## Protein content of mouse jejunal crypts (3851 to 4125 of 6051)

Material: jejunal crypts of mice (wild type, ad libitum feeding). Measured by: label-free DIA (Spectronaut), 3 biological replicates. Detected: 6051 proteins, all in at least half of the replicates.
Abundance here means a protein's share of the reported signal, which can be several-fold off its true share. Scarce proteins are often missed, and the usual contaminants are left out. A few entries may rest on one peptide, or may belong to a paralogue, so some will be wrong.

gene	protein id	name	share (ppm)	seen in
Mgat5	Q8R4G6	Alpha-1,6-mannosylglycoprotein 6-beta-N-acetylglucosaminyltransferase A	28	3/3
Erlin1	Q91X78	Erlin-1	28	3/3
Phldb1	Q6PDH0	Pleckstrin homology-like domain family B member 1	28	3/3
Chlsn	Q9CXL3	Cholesin	28	3/3
Ada	P03958	Adenosine deaminase	28	3/3
Tcn2	O88968	Transcobalamin-2	28	3/3
Pdcd6	P12815	Programmed cell death protein 6	28	3/3
Pola1	P33609	DNA polymerase alpha catalytic subunit	28	3/3
Fndc3b	Q6NWW9	Fibronectin type III domain-containing protein 3B	28	3/3
Tspan15	F7BWT7	Tetraspanin-15	28	3/3
Lipe	P54310	Hormone-sensitive lipase	28	3/3
Cc2d1b	Q8BRN9	Coiled-coil and C2 domain-containing protein 1B	28	3/3
C2cd5	Q7TPS5	C2 domain-containing protein 5	28	3/3
Nsa2	Q9CR47	Ribosome biogenesis protein NSA2 homolog	28	3/3
Arhgef7	Q9ES28	Rho guanine nucleotide exchange factor 7	28	3/3
Pno1	Q9CPS7	RNA-binding protein PNO1	28	3/3
Chchd6	Q91VN4	MICOS complex subunit Mic25	28	3/3
Ccny	Q8BGU5	Cyclin-Y	28	3/3
Insr	P15208	Insulin receptor	28	3/3
Polr2g	P62488	DNA-directed RNA polymerase II subunit RPB7	28	3/3
Pkn2	Q8BWW9	Serine/threonine-protein kinase N2	28	3/3
Gins4	Q99LZ3	DNA replication complex GINS protein SLD5	28	3/3
Lgr4	A2ARI4	Leucine-rich repeat-containing G-protein coupled receptor 4	28	3/3
Ifrd1	P19182	Interferon-related developmental regulator 1	28	3/3
Itch	Q8C863	E3 ubiquitin-protein ligase Itchy	28	3/3
Pdzk1	Q9JIL4	Na(+)/H(+) exchange regulatory cofactor NHE-RF3	28	3/3
Ddx28	Q9CWT6	Probable ATP-dependent RNA helicase DDX28	28	3/3
Mfn1	Q811U4	Mitofusin-1	28	3/3
Abhd13	Q80UX8	Protein ABHD13	28	3/3
Dennd10	Q9D8N2	DENN domain-containing protein 10	28	3/3
Acap2	Q6ZQK5	Arf-GAP with coiled-coil, ANK repeat and PH domain-containing protein 2	28	3/3
Plod3	Q9R0E1	Multifunctional procollagen lysine hydroxylase and glycosyltransferase LH3	28	3/3
Stam	P70297	Signal transducing adapter molecule 1	28	3/3
Chmp7	Q8R1T1	Charged multivesicular body protein 7	28	3/3
Bach1	P97302	Transcription regulator protein BACH1	28	3/3
Bcl2l1	Q64373	Bcl-2-like protein 1	28	3/3
Gripap1	Q8VD04	GRIP1-associated protein 1	28	3/3
Guca2b	O09051	Guanylate cyclase activator 2B	28	3/3
Rufy1	Q8BIJ7	RUN and FYVE domain-containing protein 1	28	3/3
Cdk12	Q14AX6	Cyclin-dependent kinase 12	28	3/3
Cnep1r1	Q3UJ81	Nuclear envelope phosphatase-regulatory subunit 1	28	3/3
Stx3	Q64704	Syntaxin-3	28	3/3
Ccdc127	Q3TC33	Coiled-coil domain-containing protein 127	28	3/3
Setd2	E9Q5F9	Histone-lysine N-methyltransferase SETD2	28	3/3
Pdpk1	Q9Z2A0	3-phosphoinositide-dependent protein kinase 1	28	3/3
Zmynd11	Q8R5C8	Zinc finger MYND domain-containing protein 11	28	3/3
Xrcc6	P23475	X-ray repair cross-complementing protein 6	28	3/3
Nadk	P58058	NAD kinase	28	3/3
Hpca/Ncald	P84075	Neuron-specific calcium-binding protein hippocalcin	28	3/3
Nras	P08556	GTPase NRas	28	3/3
Snrpb2	Q9CQI7	U2 small nuclear ribonucleoprotein B''	28	3/3
Mrm3	Q5ND52	rRNA methyltransferase 3, mitochondrial	27	3/3
Supt6h	Q62383	Transcription elongation factor SPT6	27	3/3
Fam177a1	Q8BR63	Protein FAM177A1	27	3/3
Ints7	Q7TQK1	Integrator complex subunit 7	27	3/3
Naa30	Q8CES0	N-alpha-acetyltransferase 30	27	3/3
Sco2	Q8VCL2	Protein SCO2 homolog, mitochondrial	27	3/3
Ppp6r3	Q922D4	Serine/threonine-protein phosphatase 6 regulatory subunit 3	27	3/3
Wfs1	P56695	Wolframin	27	3/3
Iyd	Q9DCX8	Iodotyrosine deiodinase 1	27	3/3
Gatad2b	Q8VHR5	Transcriptional repressor p66-beta	27	3/3
Lrrfip1	Q3UZ39	Leucine-rich repeat flightless-interacting protein 1	27	3/3
Hdac2	P70288	Histone deacetylase 2	27	3/3
Cdc42bpb	Q7TT50	Serine/threonine-protein kinase MRCK beta	27	3/3
Mbp	P04370	Myelin basic protein	27	3/3
Ano6	Q6P9J9	Anoctamin-6	27	3/3
Pygl	Q9ET01	Glycogen phosphorylase, liver form	27	3/3
Papola	Q61183	Poly(A) polymerase alpha	27	3/3
Wipf2	Q6PEV3	WAS/WASL-interacting protein family member 2	27	3/3
Sdad1	Q80UZ2	Protein SDA1 homolog	27	3/3
Tppp	Q7TQD2	Tubulin polymerization-promoting protein	27	3/3
Rpl7l1	Q9D8M4	Large ribosomal subunit protein uL30-like 1	27	3/3
H2-Ab1	P14483	H-2 class II histocompatibility antigen, A beta chain	27	3/3
Golga1	Q9CW79	Golgin subfamily A member 1	27	3/3
Zfand2b	Q91X58	AN1-type zinc finger protein 2B	27	3/3
Sap130	Q8BIH0	Histone deacetylase complex subunit SAP130	27	3/3
Hscb	Q8K3A0	Iron-sulfur cluster co-chaperone protein HscB	27	3/3
Kat7	Q5SVQ0	Histone acetyltransferase KAT7	27	3/3
Usp25	P57080	Ubiquitin carboxyl-terminal hydrolase 25	27	3/3
Fam50a	Q9WV03	Protein FAM50A	27	3/3
Larp7	Q05CL8	La-related protein 7	27	3/3
Trip12	G5E870	E3 ubiquitin-protein ligase TRIP12	27	3/3
Suz12	Q80U70	Polycomb protein Suz12	27	3/3
Rela	Q04207	Transcription factor p65	27	3/3
Alg10b	Q3UGP8	Dol-P-Glc:Glc(2)Man(9)GlcNAc(2)-PP-Dol alpha-1,2-glucosyltransferase	27	2/3
Poglut2	Q9JHP7	Protein O-glucosyltransferase 2	27	3/3
Wdr4	Q9EP82	tRNA (guanine-N(7)-)-methyltransferase non-catalytic subunit WDR4	27	3/3
Oas1a	P11928	2'-5'-oligoadenylate synthase 1A	27	3/3
Znf638	Q61464	Zinc finger protein 638	27	3/3
Abcf3	Q8K268	ATP-binding cassette sub-family F member 3	27	3/3
Trir	Q9D735	Telomerase RNA component interacting RNase	27	3/3
mt-Nd2	P03893	NADH-ubiquinone oxidoreductase chain 2	27	3/3
Gpr107	Q8BUV8	Protein GPR107	27	3/3
Nmd3	Q99L48	60S ribosomal export protein NMD3	27	3/3
Nrf1	Q9WU00	Nuclear respiratory factor 1	27	3/3
Wnk1/Wnk2/Wnk4	P83741	Serine/threonine-protein kinase WNK1	27	3/3
Sumf1	Q8R0F3	Formylglycine-generating enzyme	27	3/3
Ppp2r5e	Q61151	Serine/threonine-protein phosphatase 2A 56 kDa regulatory subunit epsilon isoform	27	3/3
Cog6	Q8R3I3	Conserved oligomeric Golgi complex subunit 6	27	3/3
Gabarap	Q9DCD6	Gamma-aminobutyric acid receptor-associated protein	27	3/3
Ccnk	O88874	Cyclin-K	27	3/3
Slain2	Q8CI08	SLAIN motif-containing protein 2	27	3/3
Exoc3l4	Q6DIA2	Exocyst complex component 3-like protein 4	27	3/3
Cyp2b10	P12791	Cytochrome P450 2B10	27	3/3
Psen1	P49769	Presenilin-1	27	2/3
Pex3	Q9QXY9	Peroxisomal biogenesis factor 3	27	3/3
Ssh3	Q8K330	Protein phosphatase Slingshot homolog 3	27	3/3
LRWD1	Q8BUI3	Leucine-rich repeat and WD repeat-containing protein 1	27	3/3
Tmem126b	Q9D1R1	Complex I assembly factor TMEM126B, mitochondrial	27	3/3
Ubn1	Q4G0F8	Ubinuclein-1	27	3/3
Ak6	Q8VCP8	Adenylate kinase isoenzyme 6	27	3/3
Golga7	Q91W53	Golgin subfamily A member 7	27	3/3
Hsd17b6	Q9R092	17-beta-hydroxysteroid dehydrogenase type 6	27	3/3
Tyk2	Q9R117	Non-receptor tyrosine-protein kinase TYK2	27	3/3
Cds1	P98191	Phosphatidate cytidylyltransferase 1	27	3/3
Nbeal2	Q6ZQA0	Neurobeachin-like protein 2	27	3/3
Galns	Q571E4	N-acetylgalactosamine-6-sulfatase	27	3/3
Ctcf	Q61164	Transcriptional repressor CTCF	27	3/3
Elf1	Q60775	ETS-related transcription factor Elf-1	27	3/3
Tbc1d13	Q8R3D1	TBC1 domain family member 13	27	3/3
Dctpp1	Q9QY93	dCTP pyrophosphatase 1	27	2/3
Arl3	Q9WUL7	ADP-ribosylation factor-like protein 3	27	3/3
Rbx1	P62878	E3 ubiquitin-protein ligase RBX1	26	3/3
Thnsl2	Q80W22	Threonine synthase-like 2	26	3/3
Ephb3	P54754	Ephrin type-B receptor 3	26	3/3
Nol10	Q5RJG1	Nucleolar protein 10	26	3/3
Znf22	Q9ERU3	Zinc finger protein 22	26	3/3
Sowahc	Q8C0J6	Ankyrin repeat domain-containing protein SOWAHC	26	3/3
Chp1	P61022	Calcineurin B homologous protein 1	26	3/3
Fblim1	Q71FD7	Filamin-binding LIM protein 1	26	3/3
Timm29	Q8BGX2	Mitochondrial import inner membrane translocase subunit Tim29	26	3/3
Mrpl57	Q9CQF8	Large ribosomal subunit protein mL63	26	3/3
Hcls1	P49710	Hematopoietic lineage cell-specific protein	26	3/3
Vav1	P27870	Proto-oncogene vav	26	2/3
Kcnn4	O89109	Intermediate conductance calcium-activated potassium channel protein 4	26	2/3
Abcc2	Q8VI47	ATP-binding cassette sub-family C member 2	26	3/3
Rock1	P70335	Rho-associated protein kinase 1	26	3/3
Exoc7	O35250	Exocyst complex component 7	26	3/3
Ciao3	Q7TMW6	Cytosolic iron-sulfur assembly component 3	26	3/3
Rasa2	P58069	Ras GTPase-activating protein 2	26	3/3
Adam17	Q9Z0F8	Disintegrin and metalloproteinase domain-containing protein 17	26	3/3
Mul1	Q8VCM5	Mitochondrial ubiquitin ligase activator of NFKB 1	26	3/3
Gins3	Q9CY94	DNA replication complex GINS protein PSF3	26	3/3
Kiaa1671	Q8BRV5	Uncharacterized protein KIAA1671	26	3/3
Ezh2	Q61188	Histone-lysine N-methyltransferase EZH2	26	3/3
Rint1	Q8BZ36	RAD50-interacting protein 1	26	3/3
Nle1	Q8VEJ4	Notchless protein homolog 1	26	3/3
Epb41l4b	Q9JMC8	Band 4.1-like protein 4B	26	3/3
Spen	Q62504	Msx2-interacting protein	26	3/3
Dcaf1	Q80TR8	DDB1- and CUL4-associated factor 1	26	3/3
Nelfcd	Q922L6	Negative elongation factor D	26	3/3
Ubl4a	P21126	Ubiquitin-like protein 4A	26	3/3
Apaf1	O88879	Apoptotic protease-activating factor 1	26	3/3
Nt5c3b	Q3UFY7	7-methylguanosine phosphate-specific 5'-nucleotidase	26	3/3
Mrpl32	Q9DCI9	Large ribosomal subunit protein bL32m	26	3/3
Sepsecs	Q6P6M7	O-phosphoseryl-tRNA(Sec) selenium transferase	26	3/3
Plekhf2	Q91WB4	Pleckstrin homology domain-containing family F member 2	26	3/3
Wars2	Q9CYK1	Tryptophan--tRNA ligase, mitochondrial	26	3/3
Slc3a1	Q91WV7	Amino acid transporter heavy chain SLC3A1	26	3/3
Parva	Q9EPC1	Alpha-parvin	26	3/3
Dnajc25	A2ALW5	DnaJ homolog subfamily C member 25	26	3/3
Vrk2	Q8BN21	Serine/threonine-protein kinase VRK2	26	3/3
Tmem63a	Q91YT8	Mechanosensitive cation channel TMEM63A	26	3/3
Ubqln4	Q99NB8	Ubiquilin-4	26	3/3
Mrfap1	Q9CQL7	MORF4 family-associated protein 1	26	3/3
Luzp1	Q8R4U7	Leucine zipper protein 1	26	3/3
Ehmt1	Q5DW34	Histone-lysine N-methyltransferase EHMT1	26	3/3
Utp6	Q8VCY6	U3 small nucleolar RNA-associated protein 6 homolog	26	3/3
Srek1	Q8BZX4	Splicing regulatory glutamine/lysine-rich protein 1	26	3/3
Zdhhc3	Q8R173	Palmitoyltransferase ZDHHC3	26	3/3
Chmp4c	Q9D7F7	Charged multivesicular body protein 4c	26	3/3
Iglc2	P01844	Ig lambda-2 chain C region	26	3/3
Mfsd10	Q9D2V8	Major facilitator superfamily domain-containing protein 10	26	3/3
Dqx1	Q924H9	ATP-dependent RNA helicase homolog DQX1	26	3/3
Trappc13	Q3TIR1	Trafficking protein particle complex subunit 13	26	3/3
Txndc9	Q9CQ79	Thioredoxin domain-containing protein 9	26	3/3
Cops7b	Q8BV13	COP9 signalosome complex subunit 7b	26	3/3
Nol9	Q3TZX8	Polynucleotide 5'-hydroxyl-kinase NOL9	26	3/3
Ctdp1	Q7TSG2	RNA polymerase II subunit A C-terminal domain phosphatase	26	3/3
D8Ertd738e	Q8R1F0	Leydig cell tumor 10 kDa protein homolog	26	3/3
Degs1	O09005	Sphingolipid delta(4)-desaturase DES1	26	3/3
Pan3	Q640Q5	PAN2-PAN3 deadenylation complex subunit Pan3	26	3/3
Hsd17b7	O88736	3-keto-steroid reductase/17-beta-hydroxysteroid dehydrogenase 7	26	3/3
Pla2g12b	Q99P27	Group XIIB secretory phospholipase A2-like protein	26	3/3
Hspa1a	Q61696	Heat shock 70 kDa protein 1A	26	2/3
Slc25a32	Q8BMG8	Solute carrier family 25 member 32	26	3/3
Pigt	Q8BXQ2	GPI-anchor transamidase component PIGT	26	3/3
Lactb2	Q99KR3	Endoribonuclease LACTB2	26	3/3
Elmod2	Q8BGF6	ELMO domain-containing protein 2	26	3/3
Vti1b	O88384	Vesicle transport through interaction with t-SNAREs homolog 1B	26	3/3
Mtfp1	Q9CRB8	Mitochondrial fission process protein 1	26	3/3
Pkig	O70139	cAMP-dependent protein kinase inhibitor gamma	26	3/3
Abraxas2	Q3TCJ1	BRISC complex subunit Abraxas 2	26	3/3
Rab32	Q9CZE3	Ras-related protein Rab-32	26	3/3
Kpna4	O35343	Importin subunit alpha-3	26	3/3
Vps41	Q5KU39	Vacuolar protein sorting-associated protein 41 homolog	26	3/3
Podn	Q7TQ62	Podocan	26	2/3
Cep104	Q80V31	Centrosomal protein of 104 kDa	26	2/3
Nup37	Q9CWU9	Nucleoporin Nup37	26	3/3
Yju2	Q9D6J3	Splicing factor YJU2	26	3/3
Tyw1	Q8BJM7	S-adenosyl-L-methionine-dependent tRNA 4-demethylwyosine synthase TYW1	26	3/3
Fkbp15	Q6P9Q6	FK506-binding protein 15	26	3/3
Lrch4	Q921G6	Leucine-rich repeat and calponin homology domain-containing protein 4	26	3/3
Dnm1	P39053	Dynamin-1	25	3/3
Dtx3l	Q3UIR3	E3 ubiquitin-protein ligase DTX3L	25	3/3
Nek9	Q8K1R7	Serine/threonine-protein kinase Nek9	25	3/3
Meaf6	Q2VPQ9	Chromatin modification-related protein MEAF6	25	3/3
Itsn2	Q9Z0R6	Intersectin-2	25	3/3
Pou2f1	P25425	POU domain, class 2, transcription factor 1	25	3/3
Sorl1	O88307	Sortilin-related receptor	25	3/3
Mff	Q6PCP5	Mitochondrial fission factor	25	3/3
Neu1	O35657	Sialidase-1	25	3/3
Tmem9b	Q9JJR8	Transmembrane protein 9B	25	3/3
Senp3	Q9EP97	Sentrin-specific protease 3	25	3/3
Baz1a	O88379	Bromodomain adjacent to zinc finger domain protein 1A	25	3/3
Duoxa2	Q9D311	Dual oxidase maturation factor 2	25	3/3
Pex6	Q99LC9	Peroxisomal ATPase PEX6	25	3/3
Nub1	P54729	NEDD8 ultimate buster 1	25	3/3
Atg7	Q9D906	Ubiquitin-like modifier-activating enzyme ATG7	25	3/3
Mfge8	P21956	Lactadherin	25	3/3
Anks1a	P59672	Ankyrin repeat and SAM domain-containing protein 1A	25	3/3
Cnih4	Q9CX13	Protein cornichon homolog 4	25	2/3
Tubb6	Q922F4	Tubulin beta-6 chain	25	3/3
Atp7a	Q64430	Copper-transporting ATPase 1	25	3/3
Acot4	Q8BWN8	Peroxisomal succinyl-coenzyme A thioesterase	25	2/3
Ermp1	Q3UVK0	Endoplasmic reticulum metallopeptidase 1	25	3/3
Leo1	Q5XJE5	RNA polymerase-associated protein LEO1	25	3/3
Saraf	Q8R3Q0	Store-operated calcium entry-associated regulatory factor	25	3/3
Sirt5	Q8K2C6	NAD-dependent protein deacylase sirtuin-5, mitochondrial	25	3/3
Ksr1	Q61097	Kinase suppressor of Ras 1	25	3/3
Carm1	Q9WVG6	Histone-arginine methyltransferase CARM1	25	3/3
Pter	Q60866	N-acetyltaurine hydrolase	25	3/3
Tmem186	Q9CR76	Transmembrane protein 186	25	2/3
Trp53i11	Q4QQM4	Tumor protein p53-inducible protein 11	25	3/3
Igkv5-48	P01642	Immunoglobulin kappa variable 5-48	25	3/3
Tmem256	Q5F285	Transmembrane protein 256	25	3/3
Akap7	O55074	A-kinase anchor protein 7 isoform alpha	25	3/3
Mtmr1	Q9Z2C4	Phosphatidylinositol-3-phosphate phosphatase MTMR1	25	3/3
Ccdc88c	Q6VGS5	Protein Daple	25	3/3
Ptk7	Q8BKG3	Inactive tyrosine-protein kinase 7	25	3/3
Eepd1	Q3TGW2	Endonuclease/exonuclease/phosphatase family domain-containing protein 1	25	2/3
Spag7	Q7TNE3	Sperm-associated antigen 7	25	3/3
Cdk5	P49615	Cyclin-dependent kinase 5	25	3/3
Tspan31	Q9CQ88	Tetraspanin-31	25	3/3
Nfrkb	Q6PIJ4	Nuclear factor related to kappa-B-binding protein	25	3/3
Mphosph10	Q810V0	U3 small nucleolar ribonucleoprotein protein MPP10	25	3/3
Rab3gap1	Q80UJ7	Rab3 GTPase-activating protein catalytic subunit	25	3/3
Hpdl	Q8K248	4-hydroxyphenylpyruvate dioxygenase-like protein	25	3/3
Gstk1	Q9DCM2	Glutathione S-transferase kappa 1	25	3/3
Rbm28	Q8CGC6	RNA-binding protein 28	25	3/3
Mrpl35	Q9CQL6	Large ribosomal subunit protein bL35m	25	3/3
Vti1a	O89116	Vesicle transport through interaction with t-SNAREs homolog 1A	25	3/3
Map2k6	P70236	Dual specificity mitogen-activated protein kinase kinase 6	25	3/3
Patl1	Q3TC46	Protein PAT1 homolog 1	25	3/3
Ankrd10	Q99LW0	Ankyrin repeat domain-containing protein 10	25	3/3
Ces1c	P23953	Carboxylesterase 1C	25	2/3
Myd88	P22366	Myeloid differentiation primary response protein MyD88	25	3/3
Polr2j	O08740	DNA-directed RNA polymerase II subunit RPB11	25	3/3
Ddx56	Q9D0R4	Probable ATP-dependent RNA helicase DDX56	25	3/3
Bcl2l15	Q08ED0	Bcl-2-like protein 15	25	3/3
Nup188	Q6ZQH8	Nucleoporin NUP188	25	3/3
Kdm1b	Q8CIG3	Lysine-specific histone demethylase 1B	25	3/3
Hells	Q60848	Lymphocyte-specific helicase	25	3/3
Parg	O88622	Poly(ADP-ribose) glycohydrolase	25	3/3
Stk25	Q9Z2W1	Serine/threonine-protein kinase 25	25	3/3
Riok2	Q9CQS5	Serine/threonine-protein kinase RIO2	25	2/3
Rock2	P70336	Rho-associated protein kinase 2	25	3/3
Fcho2	Q3UQN2	F-BAR domain only protein 2	25	3/3
Ctdspl2	Q8BG15	CTD small phosphatase-like protein 2	25	3/3
Eipr1	Q8K0G5	EARP and GARP complex-interacting protein 1	25	3/3
Utp3	Q9JI13	Something about silencing protein 10	25	3/3
Znf622	Q91VY9	Cytoplasmic 60S subunit biogenesis factor ZNF622	25	3/3
Mpv17l2	Q8VIK2	Mpv17-like protein 2	25	2/3
Max	P28574	Protein max	25	3/3
Osbpl2	Q8BX94	Oxysterol-binding protein-related protein 2	25	3/3